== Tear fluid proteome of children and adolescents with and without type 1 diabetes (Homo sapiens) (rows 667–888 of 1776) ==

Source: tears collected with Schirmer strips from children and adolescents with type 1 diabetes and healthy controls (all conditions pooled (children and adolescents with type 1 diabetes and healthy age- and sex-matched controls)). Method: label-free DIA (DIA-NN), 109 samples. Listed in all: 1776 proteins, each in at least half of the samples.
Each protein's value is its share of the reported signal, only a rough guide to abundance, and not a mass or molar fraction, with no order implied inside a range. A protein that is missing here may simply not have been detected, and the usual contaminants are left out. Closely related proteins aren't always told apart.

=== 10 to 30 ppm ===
Gene,Protein
AARS1,"Alanine--tRNA ligase, cytoplasmic"
ABCC4,ATP-binding cassette sub-family C member 4
ACAT2,"Acetyl-CoA acetyltransferase, cytosolic"
ACO1,Cytoplasmic aconitate hydratase
ADK,Adenosine kinase
AHCYL1/AHCYL2,S-adenosylhomocysteine hydrolase-like protein 1
AIMP1,Aminoacyl tRNA synthase complex-interacting multifunctional protein 1
ALAD,Delta-aminolevulinic acid dehydratase
ALDH1L1,Cytosolic 10-formyltetrahydrofolate dehydrogenase
ANP32A,Acidic leucine-rich nuclear phosphoprotein 32 family member A
ANXA6,Annexin A6
AP1B1,AP-1 complex subunit beta-1
AP1M2,AP-1 complex subunit mu-2
AP2B1/AP1B1,AP-2 complex subunit beta
APEX1,DNA repair nuclease/redox regulator APEX1
APOA4,Apolipoprotein A-IV
ARCN1,Coatomer subunit delta
ARL3,ADP-ribosylation factor-like protein 3
ARPC1A,Actin-related protein 2/3 complex subunit 1A
ATP6AP2,Renin receptor
ATP6V1H,V-type proton ATPase subunit H
ATRN,Attractin
B3GNT3,"N-acetyllactosaminide beta-1,3-N-acetylglucosaminyltransferase 3"
B4GAT1,"Beta-1,4-glucuronyltransferase 1"
BAG1,BAG family molecular chaperone regulator 1
BTF3L4,Transcription factor BTF3 homolog 4
C9,Complement component C9
CAB39,Calcium-binding protein 39
CACYBP,Calcyclin-binding protein
CANX,Calnexin
CAPNS2,Calpain small subunit 2
CASP1,Caspase-1
CAT,Catalase
CBR3,Carbonyl reductase [NADPH] 3
CCL28,C-C motif chemokine 28
CD47,Leukocyte surface antigen CD47
CDC37,Hsp90 co-chaperone Cdc37
CFI,Complement factor I
CHID1,Chitinase domain-containing protein 1
CHMP1A,Charged multivesicular body protein 1a
CHMP2A,Charged multivesicular body protein 2a
COASY,Bifunctional coenzyme A synthase
COPA,Coatomer subunit alpha
COPB1,Coatomer subunit beta
COPG1,Coatomer subunit gamma-1
COX4I1,"Cytochrome c oxidase subunit 4 isoform 1, mitochondrial"
CS,"Citrate synthase, mitochondrial"
CSRP1,Cysteine and glycine-rich protein 1
CST2,Cystatin-SA
CTBS,Di-N-acetylchitobiase
CTSV,Cathepsin L2
DDAH2,Putative hydrolase DDAH2
DDX19A/DDX19B,ATP-dependent RNA helicase DDX19A
DENR,Density-regulated protein
DNAJA1,DnaJ homolog subfamily A member 1
DNAJA2,DnaJ homolog subfamily A member 2
DNAJB1,DnaJ homolog subfamily B member 1
EEF1D,Elongation factor 1-delta
EIF1AX,"Eukaryotic translation initiation factor 1A, X-chromosomal"
EIF2S1,Eukaryotic translation initiation factor 2 subunit 1
EIF3A,Eukaryotic translation initiation factor 3 subunit A
EIF3G,Eukaryotic translation initiation factor 3 subunit G
EIF3J,Eukaryotic translation initiation factor 3 subunit J
EIF4G1,Eukaryotic translation initiation factor 4 gamma 1
EPPK1,Epiplakin
EPRS1,Bifunctional glutamate/proline--tRNA ligase
ETF1,Eukaryotic peptide chain release factor subunit 1
F2,Prothrombin
F3,Tissue factor
FAM83E,Protein FAM83E
FH,"Fumarate hydratase, mitochondrial"
FKBP4,Peptidyl-prolyl cis-trans isomerase FKBP4
FLNA,Filamin-A
FMOD,Fibromodulin
GALE,UDP-glucose 4-epimerase
GALNT5,Polypeptide N-acetylgalactosaminyltransferase 5
GALNT7,N-acetylgalactosaminyltransferase 7
GARS1,Glycine--tRNA ligase
GBP2,Guanylate-binding protein 2
GLO1,Lactoylglutathione lyase
GM2A,Ganglioside GM2 activator
GNAI3,Guanine nucleotide-binding protein G(i) subunit alpha-3
GNB1,Guanine nucleotide-binding protein G(I)/G(S)/G(T) subunit beta-1
GNPDA1,Glucosamine-6-phosphate deaminase 1
GRN,Progranulin
H2AZ2,Histone H2A.V
H2BC26,Histone H2B type 3-B
HAGH,"Hydroxyacylglutathione hydrolase, mitochondrial"
HEBP1,Heme-binding protein 1
HEXA,Beta-hexosaminidase subunit alpha
HINT1,Adenosine 5'-monophosphoramidase HINT1
HNRNPA1,Heterogeneous nuclear ribonucleoprotein A1
HNRNPM,Heterogeneous nuclear ribonucleoprotein M
HRG,Histidine-rich glycoprotein
HSPA13,Heat shock 70 kDa protein 13
IGHV1-18,Immunoglobulin heavy variable 1-18
IGHV3-64,Immunoglobulin heavy variable 3-64
IGKV2D-29/IGKV2-29,Immunoglobulin kappa variable 2D-29
IGLV4-60,Immunoglobulin lambda variable 4-60
IGLV6-57,Immunoglobulin lambda variable 6-57
IMPDH2,Inosine-5'-monophosphate dehydrogenase 2
ITIH2,Inter-alpha-trypsin inhibitor heavy chain H2
JUP,Junction plakoglobin
KIF5B,Kinesin-1 heavy chain
LAMP1,Lysosome-associated membrane glycoprotein 1
LANCL1,Glutathione S-transferase LANCL1
LASP1,LIM and SH3 domain protein 1
LFNG,"Beta-1,3-N-acetylglucosaminyltransferase lunatic fringe"
LMO7,LIM domain only protein 7
LSM6,U6 snRNA-associated Sm-like protein LSm6
MANBA,Beta-mannosidase
MAP2K2/MAP2K1,Dual specificity mitogen-activated protein kinase kinase 2
MARS1,"Methionine--tRNA ligase, cytoplasmic"
MAT2A,S-adenosylmethionine synthase isoform type-2
MDK,Midkine
MELTF,Melanotransferrin
MGAT1,"Alpha-1,3-mannosyl-glycoprotein 2-beta-N-acetylglucosaminyltransferase"
MNDA,Myeloid cell nuclear differentiation antigen
MYL6,Myosin light polypeptide 6
NAE1,NEDD8-activating enzyme E1 regulatory subunit
NAP1L4,Nucleosome assembly protein 1-like 4
NDRG1,Protein NDRG1
NHERF1,Na(+)/H(+) exchange regulatory cofactor NHE-RF1
NME3,Nucleoside diphosphate kinase 3
NT5C2,Cytosolic purine 5'-nucleotidase
NUDC,Nuclear migration protein nudC
OLA1,Obg-like ATPase 1
ORM1,Alpha-1-acid glycoprotein 1
OTUB1,Ubiquitin thioesterase OTUB1
PACSIN2,Protein kinase C and casein kinase substrate in neurons protein 2
PAICS,Bifunctional phosphoribosylaminoimidazole carboxylase/phosphoribosylaminoimidazole succinocarboxamide synthetase
PCYOX1,Prenylcysteine oxidase 1
PDIA4,Protein disulfide-isomerase A4
PDXDC1,Pyridoxal-dependent decarboxylase domain-containing protein 1
PGLS,6-phosphogluconolactonase
PIN1,Peptidyl-prolyl cis-trans isomerase NIMA-interacting 1
PITPNA,Phosphatidylinositol transfer protein alpha isoform
PPIC,Peptidyl-prolyl cis-trans isomerase C
PPP2CB/PPP2CA,Serine/threonine-protein phosphatase 2A catalytic subunit beta isoform
PREP,Prolyl endopeptidase
PRKAR2A,cAMP-dependent protein kinase type II-alpha regulatory subunit
PSMB3,Proteasome subunit beta type-3
PSMC1,26S proteasome regulatory subunit 4
PSMC2,26S proteasome regulatory subunit 7
PSMC3,26S proteasome regulatory subunit 6A
PSMD2,26S proteasome non-ATPase regulatory subunit 2
PSMD3,26S proteasome non-ATPase regulatory subunit 3
PSMD8,26S proteasome non-ATPase regulatory subunit 8
PTBP1,Polypyrimidine tract-binding protein 1
PTGDS,Prostaglandin-H2 D-isomerase
PTPN6,Tyrosine-protein phosphatase non-receptor type 6
PYGB,"Glycogen phosphorylase, brain form"
QARS1,Glutamine--tRNA ligase
RAB14,Ras-related protein Rab-14
RAB3D,Ras-related protein Rab-3D
RAB5A/RAB5C/RAB5B,Ras-related protein Rab-5A
RAB5C,Ras-related protein Rab-5C
RAB6A/RAB6B,Ras-related protein Rab-6A
RAD23B,UV excision repair protein RAD23 homolog B
RARS1,"Arginine--tRNA ligase, cytoplasmic"
RBBP9,Serine hydrolase RBBP9
RBM3,RNA-binding protein 3
RBMX/RBMXL1,"RNA-binding motif protein, X chromosome"
RCN1,Reticulocalbin-1
RNASET2,Ribonuclease T2
RPL19,Large ribosomal subunit protein eL19
RPL5,Large ribosomal subunit protein uL18
RPL6,Large ribosomal subunit protein eL6
RPS13,Small ribosomal subunit protein uS15
RPS16,Small ribosomal subunit protein uS9
RPS17,Small ribosomal subunit protein eS17
RPS2,Small ribosomal subunit protein uS5
RPS21,Small ribosomal subunit protein eS21
RPS25,Small ribosomal subunit protein eS25
RPS26/RPS26P11,Small ribosomal subunit protein eS26
RPS29,Small ribosomal subunit protein uS14
RPS6KA3,Ribosomal protein S6 kinase alpha-3
RPS9,Small ribosomal subunit protein uS4
RPSA,Small ribosomal subunit protein uS2
RTCB,RNA-splicing ligase RtcB homolog
S100A10,Protein S100-A10
SARS1,"Serine--tRNA ligase, cytoplasmic"
SCEL,Sciellin
SDCBP,Syntenin-1
SEC22B,Vesicle-trafficking protein SEC22b
SET,Protein SET
SH2D4A,SH2 domain-containing protein 4A
SH3GLB1,Endophilin-B1
SHTN1,Shootin-1
SIAE,Sialate O-acetylesterase
SLK,STE20-like serine/threonine-protein kinase
SMS,Spermine synthase
SNRPD2,Small nuclear ribonucleoprotein Sm D2
SNX2,Sorting nexin-2
SPTBN1,"Spectrin beta chain, non-erythrocytic 1"
SRSF2,Serine/arginine-rich splicing factor 2
SSH3,Protein phosphatase Slingshot homolog 3
ST6GAL1,"Beta-galactoside alpha-2,6-sialyltransferase 1"
STK24,Serine/threonine-protein kinase 24
STK26,Serine/threonine-protein kinase 26
SULT2B1,Sulfotransferase 2B1
SWAP70,Switch-associated protein 70
TES,Testin
TIMP2,Metalloproteinase inhibitor 2
TPPP3,Tubulin polymerization-promoting protein family member 3
TPT1,Translationally-controlled tumor protein
TRIM16,Tripartite motif-containing protein 16
TRIM25,E3 ubiquitin/ISG15 ligase TRIM25
TRIM29,Tripartite motif-containing protein 29
TSTD1,Thiosulfate:glutathione sulfurtransferase
TTC9,Tetratricopeptide repeat protein 9A
TUBB2A,Tubulin beta-2A chain
TXNRD1,"Thioredoxin reductase 1, cytoplasmic"
UAP1,UDP-N-acetylhexosamine pyrophosphorylase
UBE2D3,Ubiquitin-conjugating enzyme E2 D3
UBE2M,NEDD8-conjugating enzyme Ubc12
UBE2V2,Ubiquitin-conjugating enzyme E2 variant 2
VASP,Vasodilator-stimulated phosphoprotein
VDAC1,Non-selective voltage-gated ion channel VDAC1
VDAC2,Non-selective voltage-gated ion channel VDAC2
VPS13D,Intermembrane lipid transfer protein VPS13D
YBX3,Y-box-binding protein 3